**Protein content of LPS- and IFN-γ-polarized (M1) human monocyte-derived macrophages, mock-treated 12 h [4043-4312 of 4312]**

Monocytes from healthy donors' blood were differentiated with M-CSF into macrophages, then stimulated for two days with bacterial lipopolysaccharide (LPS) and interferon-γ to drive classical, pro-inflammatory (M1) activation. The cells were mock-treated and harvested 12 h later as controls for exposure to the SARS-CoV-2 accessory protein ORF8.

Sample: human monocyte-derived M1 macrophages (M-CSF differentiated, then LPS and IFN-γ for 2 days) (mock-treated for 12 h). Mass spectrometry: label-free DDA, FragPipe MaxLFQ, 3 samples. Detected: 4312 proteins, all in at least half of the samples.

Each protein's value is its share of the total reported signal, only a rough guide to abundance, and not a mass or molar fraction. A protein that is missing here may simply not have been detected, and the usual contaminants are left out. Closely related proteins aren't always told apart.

| gene | accession | protein name | amount (ppm) | seen in |
| --- | --- | --- | --- | --- |
| YPEL5 | P62699 | Protein yippee-like 5 | 8.6 | 3/3 |
| ATPAF1 | Q5TC12 | ATP synthase mitochondrial F1 complex assembly factor 1 | 8.6 | 3/3 |
| STAMBP | O95630 | STAM-binding protein | 8.6 | 3/3 |
| MRPL23 | Q16540 | Large ribosomal subunit protein uL23m | 8.6 | 3/3 |
| NADSYN1 | Q6IA69 | Glutamine-dependent NAD(+) synthetase | 8.6 | 3/3 |
| LYSMD2 | Q8IV50 | LysM and putative peptidoglycan-binding domain-containing protein 2 | 8.6 | 2/3 |
| TFIP11 | Q9UBB9 | Tuftelin-interacting protein 11 | 8.6 | 3/3 |
| ARHGAP31 | Q2M1Z3 | Rho GTPase-activating protein 31 | 8.6 | 3/3 |
| EARS2 | Q5JPH6 | Nondiscriminating glutamyl-tRNA synthetase EARS2, mitochondrial | 8.6 | 2/3 |
| ATM | Q13315 | Serine-protein kinase ATM | 8.5 | 3/3 |
| IDS | P22304 | Iduronate 2-sulfatase | 8.5 | 3/3 |
| ATRX | P46100 | Transcriptional regulator ATRX | 8.5 | 3/3 |
| EXOSC4 | Q9NPD3 | Exosome complex component RRP41 | 8.5 | 2/3 |
| FEN1 | P39748 | Flap endonuclease 1 | 8.5 | 3/3 |
| MCUR1 | Q96AQ8 | Mitochondrial calcium uniporter regulator 1 | 8.5 | 3/3 |
| TTC7B | Q86TV6 | Tetratricopeptide repeat protein 7B | 8.5 | 3/3 |
| SNX17 | Q15036 | Sorting nexin-17 | 8.5 | 3/3 |
| CNOT9 | Q92600 | CCR4-NOT transcription complex subunit 9 | 8.5 | 3/3 |
| UBL3 | O95164 | Ubiquitin-like protein 3 | 8.5 | 3/3 |
| MVD | P53602 | Diphosphomevalonate decarboxylase | 8.4 | 3/3 |
| SRGAP2 | O75044 | SLIT-ROBO Rho GTPase-activating protein 2 | 8.4 | 3/3 |
| NUDT2 | P50583 | Bis(5'-nucleosyl)-tetraphosphatase [asymmetrical] | 8.4 | 3/3 |
| DNAJC16 | Q9Y2G8 | DnaJ homolog subfamily C member 16 | 8.4 | 3/3 |
| BLOC1S5 | Q8TDH9 | Biogenesis of lysosome-related organelles complex 1 subunit 5 | 8.4 | 3/3 |
| CROT | Q9UKG9 | Peroxisomal carnitine O-octanoyltransferase | 8.4 | 3/3 |
| ESF1 | Q9H501 | ESF1 homolog | 8.4 | 3/3 |
| PRG2 | P13727 | Bone marrow proteoglycan | 8.4 | 2/3 |
| VNN2 | O95498 | Pantetheine hydrolase VNN2 | 8.4 | 2/3 |
| PIGU | Q9H490 | GPI-anchor transamidase component PIGU | 8.4 | 2/3 |
| YTHDF2 | Q9Y5A9 | YTH domain-containing family protein 2 | 8.4 | 3/3 |
| ARMH3 | Q5T2E6 | Armadillo-like helical domain-containing protein 3 | 8.4 | 2/3 |
| MRPL50 | Q8N5N7 | Large ribosomal subunit protein mL50 | 8.4 | 2/3 |
| FAM20C | Q8IXL6 | Extracellular serine/threonine protein kinase FAM20C | 8.4 | 2/3 |
| FYCO1 | Q9BQS8 | FYVE and coiled-coil domain-containing protein 1 | 8.3 | 3/3 |
| TEP1 | Q99973 | Telomerase protein component 1 | 8.3 | 3/3 |
| LAS1L | Q9Y4W2 | Ribosomal biogenesis protein LAS1L | 8.3 | 3/3 |
| PLCB3 | Q01970 | 1-phosphatidylinositol 4,5-bisphosphate phosphodiesterase beta-3 | 8.3 | 2/3 |
| VIRMA | Q69YN4 | Protein virilizer homolog | 8.3 | 3/3 |
| AGL | P35573 | Glycogen debranching enzyme | 8.3 | 3/3 |
| MPHOSPH8 | Q99549 | M-phase phosphoprotein 8 | 8.3 | 3/3 |
| CNST | Q6PJW8 | Consortin | 8.3 | 3/3 |
| PPIL1 | Q9Y3C6 | Peptidyl-prolyl cis-trans isomerase-like 1 | 8.3 | 2/3 |
| PDPK1 | O15530 | 3-phosphoinositide-dependent protein kinase 1 | 8.3 | 2/3 |
| MCTS1 | Q9ULC4 | Malignant T-cell-amplified sequence 1 | 8.3 | 2/3 |
| CNNM3 | Q8NE01 | Metal transporter CNNM3 | 8.2 | 2/3 |
| UBR2 | Q8IWV8 | E3 ubiquitin-protein ligase UBR2 | 8.2 | 2/3 |
| ABCD4 | O14678 | Lysosomal cobalamin transporter ABCD4 | 8.2 | 2/3 |
| ALG12 | Q9BV10 | Dol-P-Man:Man(7)GlcNAc(2)-PP-Dol alpha-1,6-mannosyltransferase | 8.2 | 2/3 |
| BTN3A2 | P78410 | Butyrophilin subfamily 3 member A2 | 8.2 | 3/3 |
| EIF4E2 | O60573 | Eukaryotic translation initiation factor 4E type 2 | 8.2 | 3/3 |
| RBBP6 | Q7Z6E9 | E3 ubiquitin-protein ligase RBBP6 | 8.2 | 3/3 |
| RNF113A | O15541 | E3 ubiquitin-protein ligase RNF113A | 8.2 | 3/3 |
| USP11 | P51784 | Ubiquitin carboxyl-terminal hydrolase 11 | 8.1 | 3/3 |
| ADPRH | P54922 | ADP-ribosylhydrolase ARH1 | 8.1 | 3/3 |
| RPRD2 | Q5VT52 | Regulation of nuclear pre-mRNA domain-containing protein 2 | 8.1 | 3/3 |
| PEX13 | Q92968 | Peroxisomal membrane protein PEX13 | 8.1 | 2/3 |
| H3-3A | P84243 | Histone H3.3 | 8.1 | 2/3 |
| NUDT4B | A0A024RBG1 | Diphosphoinositol polyphosphate phosphohydrolase NUDT4B | 8.1 | 3/3 |
| DHODH | Q02127 | Dihydroorotate dehydrogenase (quinone), mitochondrial | 8.1 | 3/3 |
| AUH | Q13825 | Methylglutaconyl-CoA hydratase, mitochondrial | 8 | 3/3 |
| SETD3 | Q86TU7 | Actin-histidine N-methyltransferase | 8 | 3/3 |
| ATXN2 | Q99700 | Ataxin-2 | 8 | 3/3 |
| REXO2 | Q9Y3B8 | Oligoribonuclease, mitochondrial | 8 | 2/3 |
| DENND1C | Q8IV53 | DENN domain-containing protein 1C | 8 | 2/3 |
| SHOC2 | Q9UQ13 | Leucine-rich repeat protein SHOC-2 | 8 | 3/3 |
| DHX29 | Q7Z478 | ATP-dependent RNA helicase DHX29 | 8 | 3/3 |
| ACOT11 | Q8WXI4 | Acyl-coenzyme A thioesterase 11 | 8 | 3/3 |
| GOLGA1 | Q92805 | Golgin subfamily A member 1 | 8 | 3/3 |
| MT-CYB | P00156 | Cytochrome b | 7.9 | 2/3 |
| CUL4B | Q13620 | Cullin-4B | 7.9 | 2/3 |
| WAPL | Q7Z5K2 | Wings apart-like protein homolog | 7.9 | 3/3 |
| BCL2A1 | Q16548 | Bcl-2-related protein A1 | 7.9 | 3/3 |
| CLYBL | Q8N0X4 | Citramalyl-CoA lyase, mitochondrial | 7.9 | 3/3 |
| SCARF1 | Q14162 | Scavenger receptor class F member 1 | 7.9 | 3/3 |
| VARS2 | Q5ST30 | Valine--tRNA ligase, mitochondrial | 7.8 | 2/3 |
| DHX8 | Q14562 | ATP-dependent RNA helicase DHX8 | 7.8 | 3/3 |
| CMTR1 | Q8N1G2 | Cap-specific mRNA (nucleoside-2'-O-)-methyltransferase 1 | 7.8 | 3/3 |
| DIAPH2 | O60879 | Protein diaphanous homolog 2 | 7.8 | 3/3 |
| APAF1 | O14727 | Apoptotic protease-activating factor 1 | 7.8 | 3/3 |
| REPS1 | Q96D71 | RalBP1-associated Eps domain-containing protein 1 | 7.8 | 2/3 |
| JMJD7 | P0C870 | Bifunctional peptidase and (3S)-lysyl hydroxylase JMJD7 | 7.8 | 3/3 |
| ARL3 | P36405 | ADP-ribosylation factor-like protein 3 | 7.8 | 3/3 |
| LIG4 | P49917 | DNA ligase 4 | 7.7 | 3/3 |
| HDDC2 | Q7Z4H3 | 5'-deoxynucleotidase HDDC2 | 7.7 | 3/3 |
| EXOSC2 | Q13868 | Exosome complex component RRP4 | 7.7 | 3/3 |
| TRRAP | Q9Y4A5 | Transformation/transcription domain-associated protein | 7.7 | 3/3 |
| ST7 | Q9NRC1 | Suppressor of tumorigenicity 7 protein | 7.7 | 3/3 |
| SLC25A28 | Q96A46 | Mitoferrin-2 | 7.7 | 2/3 |
| INTS5 | Q6P9B9 | Integrator complex subunit 5 | 7.7 | 3/3 |
| SDS | P20132 | L-serine dehydratase/L-threonine deaminase | 7.7 | 2/3 |
| POLR2G | P62487 | DNA-directed RNA polymerase II subunit RPB7 | 7.7 | 3/3 |
| TBC1D20 | Q96BZ9 | TBC1 domain family member 20 | 7.7 | 3/3 |
| TSPAN33 | Q86UF1 | Tetraspanin-33 | 7.6 | 2/3 |
| LANCL2 | Q9NS86 | LanC-like protein 2 | 7.6 | 3/3 |
| GP5 | P40197 | Platelet glycoprotein V | 7.6 | 2/3 |
| SEPTIN5 | Q99719 | Septin-5 | 7.6 | 3/3 |
| TRIM38 | O00635 | E3 ubiquitin-protein ligase TRIM38 | 7.6 | 3/3 |
| TRAPPC2L | Q9UL33 | Trafficking protein particle complex subunit 2-like protein | 7.6 | 2/3 |
| TEX2 | Q8IWB9 | Testis-expressed protein 2 | 7.5 | 2/3 |
| RNASEH2C | Q8TDP1 | Ribonuclease H2 subunit C | 7.5 | 2/3 |
| TPRG1L | Q5T0D9 | Tumor protein p63-regulated gene 1-like protein | 7.5 | 3/3 |
| RPL7L1 | Q6DKI1 | Ribosomal protein uL30-like | 7.5 | 2/3 |
| PIP4K2B | P78356 | Phosphatidylinositol 5-phosphate 4-kinase type-2 beta | 7.5 | 3/3 |
| RNASEL | Q05823 | 2-5A-dependent ribonuclease | 7.5 | 3/3 |
| PHKG2 | P15735 | Phosphorylase b kinase gamma catalytic chain, liver/testis isoform | 7.4 | 3/3 |
| MYCBP2 | O75592 | E3 ubiquitin-protein ligase MYCBP2 | 7.4 | 3/3 |
| TRAF1 | Q13077 | TNF receptor-associated factor 1 | 7.4 | 3/3 |
| DNAJB2 | P25686 | DnaJ homolog subfamily B member 2 | 7.4 | 3/3 |
| KXD1 | Q9BQD3 | KxDL motif-containing protein 1 | 7.3 | 2/3 |
| FAM78A | Q5JUQ0 | Protein FAM78A | 7.3 | 2/3 |
| DEGS1 | O15121 | Sphingolipid delta(4)-desaturase DES1 | 7.3 | 2/3 |
| PPP4R1 | Q8TF05 | Serine/threonine-protein phosphatase 4 regulatory subunit 1 | 7.3 | 3/3 |
| NUBP2 | Q9Y5Y2 | Cytosolic Fe-S cluster assembly factor NUBP2 | 7.3 | 3/3 |
| FNBP4 | Q8N3X1 | Formin-binding protein 4 | 7.3 | 3/3 |
| DIMT1 | Q9UNQ2 | Dimethyladenosine transferase | 7.2 | 3/3 |
| GIMAP8 | Q8ND71 | GTPase IMAP family member 8 | 7.2 | 3/3 |
| CWC22 | Q9HCG8 | Pre-mRNA-splicing factor CWC22 homolog | 7.2 | 3/3 |
| PPP5C | P53041 | Serine/threonine-protein phosphatase 5 | 7.2 | 2/3 |
| ZBTB7A | O95365 | Zinc finger and BTB domain-containing protein 7A | 7.1 | 3/3 |
| SH3GLB2 | Q9NR46 | Endophilin-B2 | 7.1 | 3/3 |
| PI4K2B | Q8TCG2 | Phosphatidylinositol 4-kinase type 2-beta | 7.1 | 3/3 |
| RASA1 | P20936 | Ras GTPase-activating protein 1 | 7.1 | 3/3 |
| MTM1 | Q13496 | Myotubularin | 7.1 | 3/3 |
| PAFAH2 | Q99487 | Platelet-activating factor acetylhydrolase 2, cytoplasmic | 7.1 | 3/3 |
| DHX16 | O60231 | Pre-mRNA-splicing factor ATP-dependent RNA helicase DHX16 | 7.1 | 3/3 |
| CHIT1 | Q13231 | Chitotriosidase-1 | 7 | 2/3 |
| WDR20 | Q8TBZ3 | WD repeat-containing protein 20 | 7 | 3/3 |
| SFSWAP | Q12872 | Splicing factor, suppressor of white-apricot homolog | 7 | 3/3 |
| RANBP10 | Q6VN20 | Ran-binding protein 10 | 7 | 2/3 |
| COG4 | Q9H9E3 | Conserved oligomeric Golgi complex subunit 4 | 7 | 3/3 |
| AKAP9 | Q99996 | A-kinase anchor protein 9 | 7 | 2/3 |
| MYL6B | P14649 | Myosin light chain 6B | 7 | 3/3 |
| FBXL15 | Q9H469 | F-box/LRR-repeat protein 15 | 7 | 3/3 |
| XPNPEP3 | Q9NQH7 | Xaa-Pro aminopeptidase 3 | 7 | 2/3 |
| CAMK2G | Q13555 | Calcium/calmodulin-dependent protein kinase type II subunit gamma | 7 | 2/3 |
| TBCD | Q9BTW9 | Tubulin-specific chaperone D | 7 | 3/3 |
| MINDY1 | Q8N5J2 | Ubiquitin carboxyl-terminal hydrolase MINDY-1 | 6.9 | 2/3 |
| COG3 | Q96JB2 | Conserved oligomeric Golgi complex subunit 3 | 6.9 | 3/3 |
| CCDC97 | Q96F63 | Coiled-coil domain-containing protein 97 | 6.9 | 3/3 |
| INTS13 | Q9NVM9 | Integrator complex subunit 13 | 6.9 | 3/3 |
| OPLAH | O14841 | 5-oxoprolinase | 6.9 | 3/3 |
| LSM14A | Q8ND56 | Protein LSM14 homolog A | 6.8 | 3/3 |
| SLC35A3 | Q9Y2D2 | UDP-N-acetylglucosamine transporter | 6.8 | 2/3 |
| TRPM4 | Q8TD43 | Transient receptor potential cation channel subfamily M member 4 | 6.8 | 2/3 |
| FHL3 | Q13643 | Four and a half LIM domains protein 3 | 6.7 | 2/3 |
| B4GALT4 | O60513 | Beta-1,4-galactosyltransferase 4 | 6.7 | 2/3 |
| ADAM8 | P78325 | Disintegrin and metalloproteinase domain-containing protein 8 | 6.7 | 2/3 |
| PPME1 | Q9Y570 | Protein phosphatase methylesterase 1 | 6.7 | 2/3 |
| TUT7 | Q5VYS8 | Terminal uridylyltransferase 7 | 6.6 | 3/3 |
| NDUFA2 | O43678 | NADH dehydrogenase [ubiquinone] 1 alpha subcomplex subunit 2 | 6.6 | 2/3 |
| BOD1L1 | Q8NFC6 | Biorientation of chromosomes in cell division protein 1-like 1 | 6.6 | 2/3 |
| LRRC57 | Q8N9N7 | Leucine-rich repeat-containing protein 57 | 6.6 | 3/3 |
| IL17RA | Q96F46 | Interleukin-17 receptor A | 6.6 | 3/3 |
| TERF2 | Q15554 | Telomeric repeat-binding factor 2 | 6.6 | 3/3 |
| TMEM185B | Q9H7F4 | Transmembrane protein 185B | 6.5 | 2/3 |
| DDX56 | Q9NY93 | Probable ATP-dependent RNA helicase DDX56 | 6.5 | 3/3 |
| ADAP2 | Q9NPF8 | Arf-GAP with dual PH domain-containing protein 2 | 6.5 | 2/3 |
| SNX33 | Q8WV41 | Sorting nexin-33 | 6.5 | 2/3 |
| DNAJC2 | Q99543 | DnaJ homolog subfamily C member 2 | 6.5 | 2/3 |
| MED4 | Q9NPJ6 | Mediator of RNA polymerase II transcription subunit 4 | 6.5 | 2/3 |
| EIPR1 | Q53HC9 | EARP and GARP complex-interacting protein 1 | 6.5 | 2/3 |
| MRM3 | Q9HC36 | rRNA methyltransferase 3, mitochondrial | 6.5 | 3/3 |
| TRIP6 | Q15654 | Thyroid receptor-interacting protein 6 | 6.4 | 3/3 |
| CTNNA1 | P35221 | Catenin alpha-1 | 6.4 | 2/3 |
| CARD9 | Q9H257 | Caspase recruitment domain-containing protein 9 | 6.4 | 2/3 |
| RFX5 | P48382 | DNA-binding protein RFX5 | 6.3 | 3/3 |
| NDUFAF7 | Q7L592 | Protein arginine methyltransferase NDUFAF7, mitochondrial | 6.3 | 3/3 |
| TMEM243 | Q9BU79 | Transmembrane protein 243 | 6.3 | 2/3 |
| SFXN4 | Q6P4A7 | Sideroflexin-4 | 6.3 | 2/3 |
| SHC1 | P29353 | SHC-transforming protein 1 | 6.2 | 3/3 |
| SELENOM | Q8WWX9 | Selenoprotein M | 6.2 | 2/3 |
| MAPRE3 | Q9UPY8 | Microtubule-associated protein RP/EB family member 3 | 6.2 | 3/3 |
| CDK12 | Q9NYV4 | Cyclin-dependent kinase 12 | 6.2 | 2/3 |
| MAEA | Q7L5Y9 | E3 ubiquitin-protein transferase MAEA | 6.2 | 3/3 |
| PTPN18 | Q99952 | Tyrosine-protein phosphatase non-receptor type 18 | 6.2 | 3/3 |
| MEPCE | Q7L2J0 | 7SK snRNA methylphosphate capping enzyme | 6.2 | 2/3 |
| PGS1 | Q32NB8 | CDP-diacylglycerol--glycerol-3-phosphate 3-phosphatidyltransferase, mitochondrial | 6.2 | 3/3 |
| SP3 | Q02447 | Transcription factor Sp3 | 6.2 | 3/3 |
| PTRHD1 | Q6GMV3 | Putative peptidyl-tRNA hydrolase PTRHD1 | 6.2 | 2/3 |
| NT5C | Q8TCD5 | 5'(3')-deoxyribonucleotidase, cytosolic type | 6.2 | 2/3 |
| MAP3K2 | Q9Y2U5 | Mitogen-activated protein kinase kinase kinase 2 | 6.1 | 3/3 |
| GPCPD1 | Q9NPB8 | Glycerophosphocholine phosphodiesterase GPCPD1 | 6.1 | 2/3 |
| MAN2A2 | P49641 | Alpha-mannosidase 2x | 6.1 | 3/3 |
| LETMD1 | Q6P1Q0 | LETM1 domain-containing protein 1 | 6.1 | 3/3 |
| OMA1 | Q96E52 | Metalloendopeptidase OMA1, mitochondrial | 6.1 | 2/3 |
| COG8 | Q96MW5 | Conserved oligomeric Golgi complex subunit 8 | 6 | 3/3 |
| ZFY | P08048 | Zinc finger Y-chromosomal protein | 6 | 3/3 |
| MLST8 | Q9BVC4 | Target of rapamycin complex subunit LST8 | 6 | 3/3 |
| DCAF13 | Q9NV06 | DDB1- and CUL4-associated factor 13 | 6 | 2/3 |
| RILP | Q96NA2 | Rab-interacting lysosomal protein | 6 | 3/3 |
| SNX15 | Q9NRS6 | Sorting nexin-15 | 5.9 | 2/3 |
| CD226 | Q15762 | CD226 antigen | 5.9 | 2/3 |
| NR3C1 | P04150 | Glucocorticoid receptor | 5.9 | 3/3 |
| METTL14 | Q9HCE5 | N(6)-adenosine-methyltransferase non-catalytic subunit METTL14 | 5.8 | 2/3 |
| COG6 | Q9Y2V7 | Conserved oligomeric Golgi complex subunit 6 | 5.8 | 2/3 |
| PLEKHM2 | Q8IWE5 | Pleckstrin homology domain-containing family M member 2 | 5.7 | 2/3 |
| PHYKPL | Q8IUZ5 | 5-phosphohydroxy-L-lysine phospho-lyase | 5.7 | 3/3 |
| HSPBP1 | Q9NZL4 | Hsp70-binding protein 1 | 5.7 | 2/3 |
| IRF9 | Q00978 | Interferon regulatory factor 9 | 5.7 | 2/3 |
| NAE1 | Q13564 | NEDD8-activating enzyme E1 regulatory subunit | 5.6 | 2/3 |
| RIC8A | Q9NPQ8 | Chaperone Ric-8A | 5.6 | 2/3 |
| PIK3C3 | Q8NEB9 | Phosphatidylinositol 3-kinase catalytic subunit type 3 | 5.6 | 2/3 |
| LANCL1 | O43813 | Glutathione S-transferase LANCL1 | 5.6 | 2/3 |
| ASPSCR1 | Q9BZE9 | Tether containing UBX domain for GLUT4 | 5.6 | 2/3 |
| PNPLA2 | Q96AD5 | Patatin-like phospholipase domain-containing protein 2 | 5.6 | 2/3 |
| MTMR6 | Q9Y217 | Phosphatidylinositol-3,5-bisphosphate 3-phosphatase MTMR6 | 5.5 | 3/3 |
| NAIP | Q13075 | Baculoviral IAP repeat-containing protein 1 | 5.5 | 2/3 |
| GPHN | Q9NQX3 | Gephyrin | 5.5 | 3/3 |
| FRG1 | Q14331 | Protein FRG1 | 5.4 | 3/3 |
| ZPR1 | O75312 | Zinc finger protein ZPR1 | 5.4 | 2/3 |
| SAMSN1 | Q9NSI8 | SAM domain-containing protein SAMSN-1 | 5.4 | 2/3 |
| GPR180 | Q86V85 | Integral membrane protein GPR180 | 5.3 | 2/3 |
| TRMT6 | Q9UJA5 | tRNA (adenine(58)-N(1))-methyltransferase non-catalytic subunit TRM6 | 5.3 | 2/3 |
| RAI14 | Q9P0K7 | Ankycorbin | 5.3 | 2/3 |
| ZFP91 | Q96JP5 | E3 ubiquitin-protein ligase ZFP91 | 5.3 | 2/3 |
| FAM20B | O75063 | Glycosaminoglycan xylosylkinase | 5.3 | 2/3 |
| INTS11 | Q5TA45 | Integrator complex subunit 11 | 5.3 | 2/3 |
| TRAPPC2 | P0DI81 | Trafficking protein particle complex subunit 2 | 5.2 | 2/3 |
| POGZ | Q7Z3K3 | Pogo transposable element with ZNF domain | 5.2 | 2/3 |
| ERCC3 | P19447 | General transcription and DNA repair factor IIH helicase/translocase subunit XPB | 5.2 | 3/3 |
| GPRIN3 | Q6ZVF9 | G protein-regulated inducer of neurite outgrowth 3 | 5.2 | 2/3 |
| NGDN | Q8NEJ9 | Neuroguidin | 5.2 | 2/3 |
| FGD4 | Q96M96 | FYVE, RhoGEF and PH domain-containing protein 4 | 5.1 | 2/3 |
| FAM234A | Q9H0X4 | Protein FAM234A | 5.1 | 2/3 |
| SP140 | Q13342 | Nuclear body protein SP140 | 5.1 | 2/3 |
| BAG5 | Q9UL15 | BAG family molecular chaperone regulator 5 | 5.1 | 2/3 |
| PPIL4 | Q8WUA2 | Peptidyl-prolyl cis-trans isomerase-like 4 | 5.1 | 2/3 |
| EPG5 | Q9HCE0 | Ectopic P granules protein 5 homolog | 5 | 2/3 |
| NUDT1 | P36639 | Oxidized purine nucleoside triphosphate hydrolase | 5 | 2/3 |
| PUDP | Q08623 | Pseudouridine-5'-phosphatase | 5 | 2/3 |
| NCBP3 | Q53F19 | Nuclear cap-binding protein subunit 3 | 4.9 | 2/3 |
| SLU7 | O95391 | Pre-mRNA-splicing factor SLU7 | 4.8 | 3/3 |
| TRAPPC14 | Q8WVR3 | Trafficking protein particle complex subunit 14 | 4.8 | 2/3 |
| XPOT | O43592 | Exportin-T | 4.7 | 2/3 |
| COA4 | Q9NYJ1 | Cytochrome c oxidase assembly factor 4 homolog, mitochondrial | 4.7 | 2/3 |
| RPS6KA4 | O75676 | Ribosomal protein S6 kinase alpha-4 | 4.7 | 2/3 |
| COMTD1 | Q86VU5 | Catechol O-methyltransferase domain-containing protein 1 | 4.7 | 2/3 |
| NELFB | Q8WX92 | Negative elongation factor B | 4.6 | 2/3 |
| MFSD8 | Q8NHS3 | Major facilitator superfamily domain-containing protein 8 | 4.5 | 2/3 |
| IRF1 | P10914 | Interferon regulatory factor 1 | 4.4 | 2/3 |
| SELENOO | Q9BVL4 | Protein adenylyltransferase SelO, mitochondrial | 4.4 | 2/3 |
| AP5S1 | Q9NUS5 | AP-5 complex subunit sigma-1 | 4.4 | 2/3 |
| PTGR2 | Q8N8N7 | Prostaglandin reductase 2 | 4.4 | 2/3 |
| GGCX | P38435 | Vitamin K-dependent gamma-carboxylase | 4.3 | 2/3 |
| RFC4 | P35249 | Replication factor C subunit 4 | 4.3 | 2/3 |
| DHRS13 | Q6UX07 | Dehydrogenase/reductase SDR family member 13 | 4.3 | 2/3 |
| C11orf68 | Q9H3H3 | UPF0696 protein C11orf68 | 4.2 | 3/3 |
| RSF1 | Q96T23 | Remodeling and spacing factor 1 | 4.1 | 2/3 |
| SRPK1 | Q96SB4 | SRSF protein kinase 1 | 4.1 | 2/3 |
| FCSK | Q8N0W3 | L-fucose kinase | 4 | 2/3 |
| AP5M1 | Q9H0R1 | AP-5 complex subunit mu-1 | 4 | 2/3 |
| KIDINS220 | Q9ULH0 | Kinase D-interacting substrate of 220 kDa | 4 | 2/3 |
| VAV3 | Q9UKW4 | Guanine nucleotide exchange factor VAV3 | 4 | 2/3 |
| HSD17B8 | Q92506 | (3R)-3-hydroxyacyl-CoA dehydrogenase | 3.9 | 2/3 |
| NELFCD | Q8IXH7 | Negative elongation factor C/D | 3.7 | 2/3 |
| SIGLEC10 | Q96LC7 | Sialic acid-binding Ig-like lectin 10 | 3.7 | 2/3 |
| SENP3 | Q9H4L4 | Sentrin-specific protease 3 | 3.6 | 2/3 |
| RICTOR | Q6R327 | Rapamycin-insensitive companion of mTOR | 3.6 | 2/3 |
| TP53I3 | Q53FA7 | Quinone oxidoreductase PIG3 | 3.5 | 2/3 |
| ARHGAP12 | Q8IWW6 | Rho GTPase-activating protein 12 | 3.5 | 3/3 |
| MACO1 | Q8N5G2 | Macoilin | 3.4 | 2/3 |
| STAB1 | Q9NY15 | Stabilin-1 | 3.4 | 2/3 |
| TMEM237 | Q96Q45 | Transmembrane protein 237 | 3.4 | 2/3 |
| NTMT1 | Q9BV86 | N-terminal Xaa-Pro-Lys N-methyltransferase 1 | 3.4 | 2/3 |
| ERC1 | Q8IUD2 | ELKS/Rab6-interacting/CAST family member 1 | 3.4 | 2/3 |
| DYRK1A | Q13627 | Dual specificity tyrosine-phosphorylation-regulated kinase 1A | 3.2 | 2/3 |
| SUDS3 | Q9H7L9 | Sin3 histone deacetylase corepressor complex component SDS3 | 3.2 | 2/3 |
| EP300 | Q09472 | Histone acetyltransferase p300 | 3.1 | 2/3 |
| AKT3 | Q9Y243 | RAC-gamma serine/threonine-protein kinase | 2.9 | 2/3 |
| RRM2B | Q7LG56 | Ribonucleoside-diphosphate reductase subunit M2 B | 2.7 | 2/3 |